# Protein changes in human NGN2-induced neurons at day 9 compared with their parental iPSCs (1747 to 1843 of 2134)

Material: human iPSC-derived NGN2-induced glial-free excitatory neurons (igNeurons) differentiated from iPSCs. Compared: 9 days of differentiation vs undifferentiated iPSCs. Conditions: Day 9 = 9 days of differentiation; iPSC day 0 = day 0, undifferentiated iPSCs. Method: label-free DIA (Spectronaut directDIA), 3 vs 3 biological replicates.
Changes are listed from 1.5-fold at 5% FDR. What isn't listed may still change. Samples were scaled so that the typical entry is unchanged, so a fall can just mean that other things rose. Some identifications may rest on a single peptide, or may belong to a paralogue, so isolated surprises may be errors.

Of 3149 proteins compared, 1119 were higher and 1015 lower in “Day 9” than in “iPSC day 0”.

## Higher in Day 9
{"gene name": "CPT2", "protein id": "P23786", "description": "Carnitine O-palmitoyltransferase 2, mitochondrial", "fold change": "1.9-fold", "consistent replicates": "3/3", "q": 0.0007}
{"gene name": "ACTR2", "protein id": "P61160", "description": "Actin-related protein 2", "fold change": "1.9-fold", "consistent replicates": "3/3", "q": "3e-05"}
{"gene name": "MICAL1", "protein id": "Q8TDZ2", "description": "[F-actin]-monooxygenase MICAL1", "fold change": "1.9-fold", "consistent replicates": "3/3", "q": 0.002}
{"gene name": "PSMD9", "protein id": "O00233", "description": "26S proteasome non-ATPase regulatory subunit 9", "fold change": "1.9-fold", "consistent replicates": "3/3", "q": 0.0002}
{"gene name": "AP2B1", "protein id": "P63010", "description": "AP-2 complex subunit beta", "fold change": "1.9-fold", "consistent replicates": "3/3", "q": "4e-05"}
{"gene name": "EPS15L1", "protein id": "Q9UBC2", "description": "Epidermal growth factor receptor substrate 15-like 1", "fold change": "1.9-fold", "consistent replicates": "3/3", "q": 0.0003}
{"gene name": "TAGLN", "protein id": "Q01995", "description": "Transgelin", "fold change": "1.9-fold", "consistent replicates": "3/3", "q": 0.02}
{"gene name": "SLC25A10", "protein id": "Q9UBX3", "description": "Mitochondrial dicarboxylate carrier", "fold change": "1.9-fold", "consistent replicates": "3/3", "q": 0.002}
{"gene name": "NDUFA9", "protein id": "Q16795", "description": "NADH dehydrogenase [ubiquinone] 1 alpha subcomplex subunit 9, mitochondrial", "fold change": "1.9-fold", "consistent replicates": "3/3", "q": 0.0001}
{"gene name": "IGF2BP2", "protein id": "Q9Y6M1", "description": "Insulin-like growth factor 2 mRNA-binding protein 2", "fold change": "1.9-fold", "consistent replicates": "3/3", "q": 0.0002}
{"gene name": "RAB21", "protein id": "Q9UL25", "description": "Ras-related protein Rab-21", "fold change": "1.9-fold", "consistent replicates": "3/3", "q": "9e-05"}
{"gene name": "RAB5C", "protein id": "P51148", "description": "Ras-related protein Rab-5C", "fold change": "1.9-fold", "consistent replicates": "3/3", "q": 0.002}
{"gene name": "NANS", "protein id": "Q9NR45", "description": "N-acetylneuraminate-9-phosphate synthase", "fold change": "1.9-fold", "consistent replicates": "3/3", "q": 0.0002}
{"gene name": "CAPZA1", "protein id": "P52907", "description": "F-actin-capping protein subunit alpha-1", "fold change": "1.9-fold", "consistent replicates": "3/3", "q": "9e-05"}
{"gene name": "RBFOX2", "protein id": "O43251", "description": "RNA binding protein fox-1 homolog 2", "fold change": "1.9-fold", "consistent replicates": "3/3", "q": 0.0005}
{"gene name": "TP53BP1", "protein id": "Q12888", "description": "TP53-binding protein 1", "fold change": "1.9-fold", "consistent replicates": "3/3", "q": 0.0004}
{"gene name": "AARSD1", "protein id": "Q9BTE6", "description": "Alanyl-tRNA editing protein Aarsd1", "fold change": "1.9-fold", "consistent replicates": "3/3", "q": 0.0003}
{"gene name": "ABCB6", "protein id": "Q9NP58", "description": "ATP-binding cassette sub-family B member 6", "fold change": "1.9-fold", "consistent replicates": "3/3", "q": 0.002}
{"gene name": "AP1G1", "protein id": "O43747", "description": "AP-1 complex subunit gamma-1", "fold change": "1.9-fold", "consistent replicates": "3/3", "q": "7e-05"}
{"gene name": "NDUFS7", "protein id": "O75251", "description": "NADH dehydrogenase [ubiquinone] iron-sulfur protein 7, mitochondrial", "fold change": "1.9-fold", "consistent replicates": "3/3", "q": "3e-05"}
{"gene name": "HNRNPH2", "protein id": "P55795", "description": "Heterogeneous nuclear ribonucleoprotein H2", "fold change": "1.9-fold", "consistent replicates": "3/3", "q": 0.002}
{"gene name": "NARS2", "protein id": "Q96I59", "description": "Asparaginyl-tRNA synthetase", "fold change": "1.9-fold", "consistent replicates": "3/3", "q": 0.003}
{"gene name": "TDRKH", "protein id": "Q9Y2W6", "description": "Tudor and KH domain-containing protein", "fold change": "1.9-fold", "consistent replicates": "3/3", "q": 0.005}
{"gene name": "EDC4", "protein id": "Q6P2E9", "description": "Enhancer of mRNA-decapping protein 4", "fold change": "1.9-fold", "consistent replicates": "3/3", "q": 0.005}
{"gene name": "ATP5F1C", "protein id": "P36542", "description": "ATP synthase F(1) complex subunit gamma, mitochondrial", "fold change": "1.8-fold", "consistent replicates": "3/3", "q": 0.01}
{"gene name": "SPTAN1", "protein id": "Q13813", "description": "Spectrin alpha chain, non-erythrocytic 1", "fold change": "1.8-fold", "consistent replicates": "3/3", "q": 0.0001}
{"gene name": "AIP", "protein id": "O00170", "description": "AH receptor-interacting protein", "fold change": "1.8-fold", "consistent replicates": "3/3", "q": 0.0009}
{"gene name": "TMEM106B", "protein id": "Q9NUM4", "description": "Transmembrane protein 106B", "fold change": "1.8-fold", "consistent replicates": "3/3", "q": 0.0003}
{"gene name": "KIRREL1", "protein id": "Q96J84", "description": "Kin of IRRE-like protein 1", "fold change": "1.8-fold", "consistent replicates": "3/3", "q": 0.02}
{"gene name": "PTBP2", "protein id": "Q9UKA9", "description": "Polypyrimidine tract-binding protein 2", "fold change": "1.8-fold", "consistent replicates": "3/3", "q": 0.0002}
{"gene name": "CRK", "protein id": "P46108", "description": "Adapter molecule crk", "fold change": "1.8-fold", "consistent replicates": "3/3", "q": 0.003}
{"gene name": "UQCRC2", "protein id": "P22695", "description": "Cytochrome b-c1 complex subunit 2, mitochondrial", "fold change": "1.8-fold", "consistent replicates": "3/3", "q": 0.0001}
{"gene name": "NDUFB4", "protein id": "O95168", "description": "NADH dehydrogenase [ubiquinone] 1 beta subcomplex subunit 4", "fold change": "1.8-fold", "consistent replicates": "3/3", "q": 0.006}
{"gene name": "MSN", "protein id": "P26038", "description": "Moesin", "fold change": "1.8-fold", "consistent replicates": "3/3", "q": "5e-05"}
{"gene name": "ATP5F1A", "protein id": "P25705", "description": "ATP synthase F(1) complex subunit alpha, mitochondrial", "fold change": "1.8-fold", "consistent replicates": "3/3", "q": 0.0002}
{"gene name": "LAMP1", "protein id": "P11279", "description": "Lysosome-associated membrane glycoprotein 1", "fold change": "1.8-fold", "consistent replicates": "3/3", "q": 0.01}
{"gene name": "ETHE1", "protein id": "O95571", "description": "Persulfide dioxygenase ETHE1, mitochondrial", "fold change": "1.8-fold", "consistent replicates": "3/3", "q": 0.002}
{"gene name": "ATP5MK", "protein id": "Q96IX5", "description": "ATP synthase F(0) complex subunit k, mitochondrial", "fold change": "1.8-fold", "consistent replicates": "3/3", "q": 0.003}
{"gene name": "PLIN3", "protein id": "O60664", "description": "Perilipin-3", "fold change": "1.8-fold", "consistent replicates": "3/3", "q": 0.002}
{"gene name": "CLTCL1", "protein id": "P53675", "description": "Clathrin heavy chain 2", "fold change": "1.8-fold", "consistent replicates": "3/3", "q": 0.0006}
{"gene name": "GLOD4", "protein id": "Q9HC38", "description": "Glyoxalase domain-containing protein 4", "fold change": "1.8-fold", "consistent replicates": "3/3", "q": "8e-05"}
{"gene name": "PEA15", "protein id": "Q15121", "description": "Astrocytic phosphoprotein PEA-15", "fold change": "1.8-fold", "consistent replicates": "3/3", "q": 0.03}
{"gene name": "XPR1", "protein id": "Q9UBH6", "description": "Solute carrier family 53 member 1", "fold change": "1.8-fold", "consistent replicates": "3/3", "q": 0.002}
{"gene name": "ATP2C1", "protein id": "P98194", "description": "Calcium-transporting ATPase type 2C member 1", "fold change": "1.8-fold", "consistent replicates": "3/3", "q": 0.0002}
{"gene name": "CPD", "protein id": "O75976", "description": "Carboxypeptidase D", "fold change": "1.8-fold", "consistent replicates": "3/3", "q": 0.0005}
{"gene name": "YWHAE", "protein id": "P62258", "description": "14-3-3 protein epsilon", "fold change": "1.8-fold", "consistent replicates": "3/3", "q": 0.001}
{"gene name": "DPYS", "protein id": "Q14117", "description": "Dihydropyrimidinase", "fold change": "1.8-fold", "consistent replicates": "3/3", "q": 0.008}
{"gene name": "PFDN2", "protein id": "Q9UHV9", "description": "Prefoldin subunit 2", "fold change": "1.8-fold", "consistent replicates": "3/3", "q": 0.0001}
{"gene name": "TSC1", "protein id": "Q92574", "description": "Hamartin", "fold change": "1.8-fold", "consistent replicates": "3/3", "q": 0.002}

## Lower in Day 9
{"gene name": "UBE2O", "accession": "Q9C0C9", "protein": "(E3-independent) E2 ubiquitin-conjugating enzyme", "fold change": "1.8-fold", "consistent replicates": "3/3", "q": 0.0004}
{"gene name": "MTA2", "accession": "O94776", "protein": "Metastasis-associated protein MTA2", "fold change": "1.8-fold", "consistent replicates": "3/3", "q": 0.0004}
{"gene name": "APIP", "accession": "Q96GX9", "protein": "Methylthioribulose-1-phosphate dehydratase", "fold change": "1.8-fold", "consistent replicates": "3/3", "q": 0.002}
{"gene name": "MRPL14", "accession": "Q6P1L8", "protein": "Large ribosomal subunit protein uL14m", "fold change": "1.8-fold", "consistent replicates": "3/3", "q": 0.0004}
{"gene name": "UBL5", "accession": "Q9BZL1", "protein": "Ubiquitin-like protein 5", "fold change": "1.8-fold", "consistent replicates": "3/3", "q": 0.001}
{"gene name": "CSTF1", "accession": "Q05048", "protein": "Cleavage stimulation factor subunit 1", "fold change": "1.8-fold", "consistent replicates": "3/3", "q": 0.02}
{"gene name": "UPF1", "accession": "Q92900", "protein": "Regulator of nonsense transcripts 1", "fold change": "1.8-fold", "consistent replicates": "3/3", "q": 0.0001}
{"gene name": "MTA1", "accession": "Q13330", "protein": "Metastasis-associated protein MTA1", "fold change": "1.8-fold", "consistent replicates": "3/3", "q": 0.001}
{"gene name": "SEC23B", "accession": "Q15437", "protein": "Protein transport protein Sec23B", "fold change": "1.8-fold", "consistent replicates": "3/3", "q": 0.007}
{"gene name": "ANAPC7", "accession": "Q9UJX3", "protein": "Anaphase-promoting complex subunit 7", "fold change": "1.8-fold", "consistent replicates": "3/3", "q": 0.001}
{"gene name": "EIF2B1", "accession": "Q14232", "protein": "Translation initiation factor eIF2B subunit alpha", "fold change": "1.8-fold", "consistent replicates": "3/3", "q": 0.004}
{"gene name": "TPR", "accession": "P12270", "protein": "Nucleoprotein TPR", "fold change": "1.8-fold", "consistent replicates": "3/3", "q": 0.0002}
{"gene name": "LRPPRC", "accession": "P42704", "protein": "Leucine-rich PPR motif-containing protein, mitochondrial", "fold change": "1.8-fold", "consistent replicates": "3/3", "q": 0.0002}
{"gene name": "ATL3", "accession": "Q6DD88", "protein": "Atlastin-3", "fold change": "1.8-fold", "consistent replicates": "3/3", "q": 0.04}
{"gene name": "ATL2", "accession": "Q8NHH9", "protein": "Atlastin-2", "fold change": "1.8-fold", "consistent replicates": "3/3", "q": 0.001}
{"gene name": "LIN28A", "accession": "Q9H9Z2", "protein": "Protein lin-28 homolog A", "fold change": "1.8-fold", "consistent replicates": "3/3", "q": "4e-05"}
{"gene name": "SSU72", "accession": "Q9NP77", "protein": "RNA polymerase II subunit A C-terminal domain phosphatase SSU72", "fold change": "1.8-fold", "consistent replicates": "3/3", "q": 0.002}
{"gene name": "COASY", "accession": "Q13057", "protein": "Bifunctional coenzyme A synthase", "fold change": "1.8-fold", "consistent replicates": "3/3", "q": 0.002}
{"gene name": "NRDC", "accession": "O43847", "protein": "Nardilysin", "fold change": "1.8-fold", "consistent replicates": "3/3", "q": 0.0005}
{"gene name": "EHMT1", "accession": "Q9H9B1", "protein": "Histone-lysine N-methyltransferase EHMT1", "fold change": "1.8-fold", "consistent replicates": "3/3", "q": 0.001}
{"gene name": "PLRG1", "accession": "O43660", "protein": "Pleiotropic regulator 1", "fold change": "1.8-fold", "consistent replicates": "3/3", "q": 0.008}
{"gene name": "GTPBP1", "accession": "O00178", "protein": "GTP-binding protein 1", "fold change": "1.8-fold", "consistent replicates": "3/3", "q": 0.0002}
{"gene name": "EMD", "accession": "P50402", "protein": "Emerin", "fold change": "1.8-fold", "consistent replicates": "3/3", "q": 0.05}
{"gene name": "SNRPA1", "accession": "P09661", "protein": "U2 small nuclear ribonucleoprotein A'", "fold change": "1.8-fold", "consistent replicates": "3/3", "q": 0.001}
{"gene name": "DPF2", "accession": "Q92785", "protein": "Zinc finger protein ubi-d4", "fold change": "1.8-fold", "consistent replicates": "3/3", "q": 0.01}
{"gene name": "PXN", "accession": "P49023", "protein": "Paxillin", "fold change": "1.8-fold", "consistent replicates": "3/3", "q": 0.001}
{"gene name": "GSPT1", "accession": "P15170", "protein": "Eukaryotic peptide chain release factor GTP-binding subunit ERF3A", "fold change": "1.8-fold", "consistent replicates": "3/3", "q": 0.0002}
{"gene name": "ARID3B", "accession": "Q8IVW6", "protein": "AT-rich interactive domain-containing protein 3B", "fold change": "1.8-fold", "consistent replicates": "3/3", "q": 0.002}
{"gene name": "KPNB1", "accession": "Q14974", "protein": "Importin subunit beta-1", "fold change": "1.8-fold", "consistent replicates": "3/3", "q": 0.0001}
{"gene name": "QTRT2", "accession": "Q9H974", "protein": "Queuine tRNA-ribosyltransferase accessory subunit 2", "fold change": "1.8-fold", "consistent replicates": "3/3", "q": 0.02}
{"gene name": "HECTD1", "accession": "Q9ULT8", "protein": "E3 ubiquitin-protein ligase HECTD1", "fold change": "1.8-fold", "consistent replicates": "3/3", "q": 0.003}
{"gene name": "CTBP2", "accession": "P56545", "protein": "C-terminal-binding protein 2", "fold change": "1.8-fold", "consistent replicates": "3/3", "q": 0.002}
{"gene name": "LUC7L3", "accession": "O95232", "protein": "Luc7-like protein 3", "fold change": "1.8-fold", "consistent replicates": "3/3", "q": 0.0008}
{"gene name": "DNTTIP2", "accession": "Q5QJE6", "protein": "Deoxynucleotidyltransferase terminal-interacting protein 2", "fold change": "1.8-fold", "consistent replicates": "3/3", "q": 0.0002}
{"gene name": "SEH1L", "accession": "Q96EE3", "protein": "Nucleoporin SEH1", "fold change": "1.8-fold", "consistent replicates": "3/3", "q": 0.005}
{"gene name": "DNAJC8", "accession": "O75937", "protein": "DnaJ homolog subfamily C member 8", "fold change": "1.8-fold", "consistent replicates": "3/3", "q": 0.003}
{"gene name": "RBMX", "accession": "P38159", "protein": "RNA-binding motif protein, X chromosome", "fold change": "1.8-fold", "consistent replicates": "3/3", "q": 0.001}
{"gene name": "ALDOC", "accession": "P09972", "protein": "Fructose-bisphosphate aldolase C", "fold change": "1.8-fold", "consistent replicates": "3/3", "q": 0.0002}
{"gene name": "MRPS27", "accession": "Q92552", "protein": "Small ribosomal subunit protein mS27", "fold change": "1.8-fold", "consistent replicates": "3/3", "q": 0.0005}
{"gene name": "GTF2F1", "accession": "P35269", "protein": "General transcription factor IIF subunit 1", "fold change": "1.8-fold", "consistent replicates": "3/3", "q": 0.0005}
{"gene name": "SMCHD1", "accession": "A6NHR9", "protein": "Structural maintenance of chromosomes flexible hinge domain-containing protein 1", "fold change": "1.8-fold", "consistent replicates": "3/3", "q": 0.0009}
{"gene name": "PELP1", "accession": "Q8IZL8", "protein": "Proline-, glutamic acid- and leucine-rich protein 1", "fold change": "1.7-fold", "consistent replicates": "3/3", "q": 0.0004}
{"gene name": "PTGES2", "accession": "Q9H7Z7", "protein": "Prostaglandin E synthase 2", "fold change": "1.7-fold", "consistent replicates": "3/3", "q": 0.002}
{"gene name": "YTHDF1", "accession": "Q9BYJ9", "protein": "YTH domain-containing family protein 1", "fold change": "1.7-fold", "consistent replicates": "3/3", "q": 0.02}
{"gene name": "BSG", "accession": "P35613", "protein": "Basigin", "fold change": "1.7-fold", "consistent replicates": "3/3", "q": 0.0006}
{"gene name": "TNPO1", "accession": "Q92973", "protein": "Transportin-1", "fold change": "1.7-fold", "consistent replicates": "3/3", "q": 0.0002}
{"gene name": "PRPF8", "accession": "Q6P2Q9", "protein": "Pre-mRNA-processing-splicing factor 8", "fold change": "1.7-fold", "consistent replicates": "3/3", "q": 0.0002}
{"gene name": "THUMPD1", "accession": "Q9NXG2", "protein": "THUMP domain-containing protein 1", "fold change": "1.7-fold", "consistent replicates": "3/3", "q": 0.0005}